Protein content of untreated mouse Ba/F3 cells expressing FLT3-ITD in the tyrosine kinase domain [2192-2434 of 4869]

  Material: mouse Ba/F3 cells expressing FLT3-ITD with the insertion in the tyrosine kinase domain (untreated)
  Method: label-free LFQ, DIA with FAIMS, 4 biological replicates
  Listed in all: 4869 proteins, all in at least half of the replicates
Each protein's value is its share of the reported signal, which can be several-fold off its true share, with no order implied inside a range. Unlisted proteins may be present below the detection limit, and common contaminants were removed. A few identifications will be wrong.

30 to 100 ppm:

| Symbol | Description |
| --- | --- |
| Aaas | Aladin |
| Abca2 | ATP-binding cassette sub-family A member 2 |
| Abhd12 | Lysophosphatidylserine lipase ABHD12 |
| Agfg1 | Arf-GAP domain and FG repeat-containing protein 1 |
| Aldh3a2 | Aldehyde dehydrogenase family 3 member A2 |
| Amdhd2 | N-acetylglucosamine-6-phosphate deacetylase |
| Anapc4 | Anaphase-promoting complex subunit 4 |
| Anln | Anillin |
| Arf4 | ADP-ribosylation factor 4 |
| Arhgap26 | Rho GTPase-activating protein 26 |
| Arhgap45 | Rho GTPase-activating protein 45 |
| Arid2 | AT-rich interactive domain-containing protein 2 |
| Armc8 | Armadillo repeat-containing protein 8 |
| Atp5f1d | ATP synthase F(1) complex subunit delta, mitochondrial |
| Atp6v0d1 | V-type proton ATPase subunit d 1 |
| Atp6v1d | V-type proton ATPase subunit D |
| Baz1a | Bromodomain adjacent to zinc finger domain protein 1A |
| Bckdhb | 2-oxoisovalerate dehydrogenase subunit beta, mitochondrial |
| Brk1 | Protein BRICK1 |
| Cc2d1b | Coiled-coil and C2 domain-containing protein 1B |
| Cdc73 | Parafibromin |
| Cdipt | CDP-diacylglycerol--inositol 3-phosphatidyltransferase |
| Cdk2 | Cyclin-dependent kinase 2 |
| Cdk9 | Cyclin-dependent kinase 9 |
| Cdv3 | Protein CDV3 |
| Chchd6 | MICOS complex subunit Mic25 |
| Chd2 | Chromodomain-helicase-DNA-binding protein 2 |
| Cip2a | Protein CIP2A |
| Clasp1 | CLIP-associating protein 1 |
| Cltb | Clathrin light chain B |
| Cnot10 | CCR4-NOT transcription complex subunit 10 |
| Cnot2 | CCR4-NOT transcription complex subunit 2 |
| Commd8 | COMM domain-containing protein 8 |
| Coq4 | Ubiquinone biosynthesis protein COQ4 homolog, mitochondrial |
| Creld2 | Protein disulfide isomerase Creld2 |
| Crkl | Crk-like protein |
| Cwc27 | Spliceosome-associated protein CWC27 homolog |
| Cybc1 | Cytochrome b-245 chaperone 1 |
| Dad1 | Dolichyl-diphosphooligosaccharide--protein glycosyltransferase subunit DAD1 |
| Dap | Death-associated protein 1 |
| Dbr1 | Lariat debranching enzyme |
| Dbt | Lipoamide acyltransferase component of branched-chain alpha-keto acid dehydrogenase complex, mitochondrial |
| Ddi2 | Protein DDI1 homolog 2 |
| Ddx49 | Probable ATP-dependent RNA helicase DDX49 |
| Ddx52 | Probable ATP-dependent RNA helicase DDX52 |
| Degs1 | Sphingolipid delta(4)-desaturase DES1 |
| Dera | Deoxyribose-phosphate aldolase |
| Dhrs1 | Dehydrogenase/reductase SDR family member 1 |
| Diaph2 | Protein diaphanous homolog 2 |
| Dimt1 | Dimethyladenosine transferase |
| Dip2b | Disco-interacting protein 2 homolog B |
| Dohh | Deoxyhypusine hydroxylase |
| Dok2 | Docking protein 2 |
| Dynlrb1 | Dynein light chain roadblock-type 1 |
| Echdc1 | Ethylmalonyl-CoA decarboxylase |
| Eed | Polycomb protein EED |
| Eipr1 | EARP and GARP complex-interacting protein 1 |
| Emc3 | ER membrane protein complex subunit 3 |
| Esf1 | ESF1 homolog |
| Esyt2 | Extended synaptotagmin-2 |
| Exoc2 | Exocyst complex component 2 |
| Exosc6 | Exosome complex component MTR3 |
| Fanci | Fanconi anemia group I protein homolog |
| Far1 | Fatty acyl-CoA reductase 1 |
| Fkbp1a | Peptidyl-prolyl cis-trans isomerase FKBP1A |
| Gatad2a | Transcriptional repressor p66 alpha |
| Gdi1 | Rab GDP dissociation inhibitor alpha |
| Get4 | Golgi to ER traffic protein 4 homolog |
| Gmds | GDP-mannose 4,6 dehydratase |
| Gnl3l | Guanine nucleotide-binding protein-like 3-like protein |
| Gpkow | G-patch domain and KOW motifs-containing protein |
| Gpx4 | Phospholipid hydroperoxide glutathione peroxidase GPX4 |
| Gtf3c1 | General transcription factor 3C polypeptide 1 |
| H6pd | GDH/6PGL endoplasmic bifunctional protein |
| Hagh | Hydroxyacylglutathione hydrolase, mitochondrial |
| Heatr5b | HEAT repeat-containing protein 5B |
| Helb | DNA helicase B |
| Hgh1 | Protein HGH1 homolog |
| Hibadh | 3-hydroxyisobutyrate dehydrogenase, mitochondrial |
| Hip1 | Huntingtin-interacting protein 1 |
| Hip1r | Huntingtin-interacting protein 1-related protein |
| Hs1bp3 | HCLS1-binding protein 3 |
| Htra2 | Serine protease HTRA2, mitochondrial |
| Ifrd2 | Interferon-related developmental regulator 2 |
| Igbp1 | Immunoglobulin-binding protein 1 |
| Ints14 | Integrator complex subunit 14 |
| Ints4 | Integrator complex subunit 4 |
| Ints9 | Integrator complex subunit 9 |
| Itgal | Integrin alpha-L |
| Itpr1 | Inositol 1,4,5-trisphosphate-gated calcium channel ITPR1 |
| Jak1 | Tyrosine-protein kinase JAK1 |
| Jmjd6 | Bifunctional arginine demethylase and lysyl-hydroxylase JMJD6 |
| Jpt2 | Jupiter microtubule associated homolog 2 |
| Kcnab2 | Voltage-gated potassium channel subunit beta-2 |
| Kif20b | Kinesin-like protein KIF20B |
| Klhdc4 | Kelch domain-containing protein 4 |
| Krr1 | KRR1 small subunit processome component homolog |
| Kti12 | Protein KTI12 homolog |
| Lactb2 | Endoribonuclease LACTB2 |
| Lasp1 | LIM and SH3 domain protein 1 |
| Limd2 | LIM domain-containing protein 2 |
| Llgl1 | Lethal(2) giant larvae protein homolog 1 |
| Luc7l | Putative RNA-binding protein Luc7-like 1 |
| Macf1 | Microtubule-actin cross-linking factor 1, isoforms 1/2/3/4 |
| Mdc1 | Mediator of DNA damage checkpoint protein 1 |
| Mecr | Enoyl-[acyl-carrier-protein] reductase, mitochondrial |
| Mfap1 | Microfibrillar-associated protein 1 |
| Mia3 | Transport and Golgi organization protein 1 homolog |
| Morf4l1 | Mortality factor 4-like protein 1 |
| Mrpl17 | Large ribosomal subunit protein bL17m |
| Mrpl45 | Large ribosomal subunit protein mL45 |
| Mrpl9 | Large ribosomal subunit protein bL9m |
| Mrps17 | Small ribosomal subunit protein uS17m |
| Mrps23 | Small ribosomal subunit protein mS23 |
| Mrps5 | Small ribosomal subunit protein uS5m |
| Mrps7 | Small ribosomal subunit protein uS7m |
| Msmo1 | Methylsterol monooxygenase 1 |
| Msra | Mitochondrial peptide methionine sulfoxide reductase |
| Mvp | Major vault protein |
| Naa35 | N-alpha-acetyltransferase 35, NatC auxiliary subunit |
| Napsa | Napsin-A |
| Naxd | ATP-dependent (S)-NAD(P)H-hydrate dehydratase |
| Ncdn | Neurochondrin |
| Ncoa4 | Nuclear receptor coactivator 4 |
| Ndufa2 | NADH dehydrogenase [ubiquinone] 1 alpha subcomplex subunit 2 |
| Ndufb10 | NADH dehydrogenase [ubiquinone] 1 beta subcomplex subunit 10 |
| Ndufb9 | NADH dehydrogenase [ubiquinone] 1 beta subcomplex subunit 9 |
| Nelfb | Negative elongation factor B |
| Nelfcd | Negative elongation factor D |
| Nfu1 | NFU1 iron-sulfur cluster scaffold homolog, mitochondrial |
| Nhlrc2 | NHL repeat-containing protein 2 |
| Nipsnap2 | Protein NipSnap homolog 2 |
| Nit2 | Omega-amidase NIT2 |
| Nle1 | Notchless protein homolog 1 |
| Nol10 | Nucleolar protein 10 |
| Nomo1 | BOS complex subunit NOMO1 |
| Nop10 | H/ACA ribonucleoprotein complex subunit 3 |
| Nploc4 | Nuclear protein localization protein 4 homolog |
| Nptn | Neuroplastin |
| Nrbp1 | Nuclear receptor-binding protein |
| Nsmce3 | Non-structural maintenance of chromosomes element 3 homolog |
| Nudt2 | Bis(5'-nucleosyl)-tetraphosphatase [asymmetrical] |
| Nup43 | Nucleoporin Nup43 |
| Oas1a | 2'-5'-oligoadenylate synthase 1A |
| Ovca2 | Esterase OVCA2 |
| Paf1 | RNA polymerase II-associated factor 1 homolog |
| Palm | Paralemmin-1 |
| Parp2 | Poly [ADP-ribose] polymerase 2 |
| Patl1 | Protein PAT1 homolog 1 |
| Pccb | Propionyl-CoA carboxylase beta chain, mitochondrial |
| Pcid2 | PCI domain-containing protein 2 |
| Pcyt1a | Choline-phosphate cytidylyltransferase A |
| Pdpk1 | 3-phosphoinositide-dependent protein kinase 1 |
| Pdzd8 | PDZ domain-containing protein 8 |
| Pigt | GPI-anchor transamidase component PIGT |
| Pik3ap1 | Phosphoinositide 3-kinase adapter protein 1 |
| Pik3cd | Phosphatidylinositol 4,5-bisphosphate 3-kinase catalytic subunit delta isoform |
| Pip4k2b | Phosphatidylinositol 5-phosphate 4-kinase type-2 beta |
| Plekha5 | Pleckstrin homology domain containing, family A member 5 |
| Pofut1 | GDP-fucose protein O-fucosyltransferase 1 |
| Poglut2 | Protein O-glucosyltransferase 2 |
| Ppig | Peptidyl-prolyl cis-trans isomerase G |
| Ppm1b | Protein phosphatase 1B |
| Ppp1cb | Serine/threonine-protein phosphatase PP1-beta catalytic subunit |
| Prcc | Papillary Renal Cell carcinoma (Translocation-associated) |
| Preb | Guanine nucleotide-exchange factor SEC12 |
| Prkar1a | cAMP-dependent protein kinase type I-alpha regulatory subunit |
| Prkar2a | cAMP-dependent protein kinase type II-alpha regulatory subunit |
| Prp4k | Serine/threonine-protein kinase PRP4 homolog |
| Prpf38b | Pre-mRNA-splicing factor 38B |
| Psme4 | Proteasome activator complex subunit 4 |
| Psmf1 | Proteasome inhibitor PI31 subunit |
| Psmg1 | Proteasome assembly chaperone 1 |
| Ptcd3 | Small ribosomal subunit protein mS39 |
| Q3TQI7 | Splicing factor C9orf78 homolog |
| Q91V76 | Ester hydrolase C11orf54 homolog |
| Qki | KH domain-containing RNA-binding protein QKI |
| Rab3gap1 | Rab3 GTPase-activating protein catalytic subunit |
| Rab8a | Ras-related protein Rab-8A |
| Rab8b | Ras-related protein Rab-8B |
| Ranbp9 | Ran-binding protein 9 |
| Rap2c | Ras-related protein Rap-2c |
| Rasa3 | Ras GTPase-activating protein 3 |
| Rbm17 | Splicing factor 45 |
| Rbm6 | RNA binding motif protein 6 |
| Rbpj | Recombining binding protein suppressor of hairless |
| Rcl1 | RNA 3'-terminal phosphate cyclase-like protein |
| Rcor1 | REST corepressor 1 |
| Rnaseh2c | Ribonuclease H2 subunit C |
| Rnf113a2 | Ring finger protein 113A2 |
| Rnf40 | E3 ubiquitin-protein ligase BRE1B |
| Rpap1 | RNA polymerase II-associated protein 1 |
| Rpap3 | RNA polymerase II-associated protein 3 |
| Rpl36a | Large ribosomal subunit protein eL42 |
| Rtf1 | RNA polymerase-associated protein RTF1 homolog |
| Safb | Scaffold attachment factor B1 |
| Sec16a | Protein transport protein Sec16A |
| Sec24a | Protein transport protein Sec24A |
| Selenot | Thioredoxin reductase-like selenoprotein T |
| Shc1 | SHC-transforming protein 1 |
| Slc25a20 | Mitochondrial carnitine/acylcarnitine carrier protein |
| Slc7a5 | Large neutral amino acids transporter small subunit 1 |
| Slu7 | Pre-mRNA-splicing factor SLU7 |
| Smap1 | Stromal membrane-associated protein 1 |
| Snrpe | Small nuclear ribonucleoprotein E |
| Sptlc2 | Serine palmitoyltransferase 2 |
| Sra1 | Steroid receptor RNA activator 1 |
| Srbd1 | S1 RNA-binding domain-containing protein 1 |
| Srpra | Signal recognition particle receptor subunit alpha |
| Srprb | Signal recognition particle receptor subunit beta |
| Srsf10 | Serine/arginine-rich splicing factor 10 |
| Stim1 | Stromal interaction molecule 1 |
| Syk | Tyrosine-protein kinase SYK |
| Tbk1 | Serine/threonine-protein kinase TBK1 |
| Tdp1 | Tyrosyl-DNA phosphodiesterase 1 |
| Tecr | Very-long-chain enoyl-CoA reductase |
| Tfip11 | Tuftelin-interacting protein 11 |
| Thoc6 | THO complex subunit 6 homolog |
| Timeless | Protein timeless homolog |
| Tmod3 | Tropomodulin-3 |
| Tollip | Toll-interacting protein |
| Trmt1 | tRNA (guanine(26)-N(2))-dimethyltransferase |
| Tut1 | Speckle targeted PIP5K1A-regulated poly(A) polymerase |
| Txndc17 | Thioredoxin domain-containing protein 17 |
| Ube2e3 | Ubiquitin-conjugating enzyme E2 E3 |
| Ube2j1 | Ubiquitin-conjugating enzyme E2 J1 |
| Ube3c | Ubiquitin-protein ligase E3C |
| Ubl5 | Ubiquitin-like protein 5 |
| Unc13d | Protein unc-13 homolog D |
| Upf2 | Regulator of nonsense transcripts 2 |
| Vps26a | Vacuolar protein sorting-associated protein 26A |
| Vps35l | VPS35 endosomal protein-sorting factor-like |
| Vta1 | Vacuolar protein sorting-associated protein VTA1 homolog |
| Washc4 | WASH complex subunit 4 |
| Wdr11 | WD repeat-containing protein 11 |
| Wdr46 | WD repeat-containing protein 46 |
| Xrcc1 | DNA repair protein XRCC1 |
| Zc3h14 | Zinc finger CCCH domain-containing protein 14 |
| Znf326 | DBIRD complex subunit ZNF326 |
| Znf512 | Zinc finger protein 512 |
| Znf830 | Zinc finger protein 830 |
| Zyx | Zyxin |
| Zzef1 | Zinc finger ZZ-type and EF-hand domain-containing protein 1 |